**Fumarylacetoacetase (A0A384P5L6) in Homo sapiens**

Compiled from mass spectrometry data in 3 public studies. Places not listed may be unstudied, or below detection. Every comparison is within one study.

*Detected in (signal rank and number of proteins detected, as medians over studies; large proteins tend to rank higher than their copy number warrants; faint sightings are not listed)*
T24 cells — rank 1600 of 5700 (1 study)
LM2 cells — rank 2600 of 7400 (1 study)
blood platelets — rank 2500 of 4100 (1 study)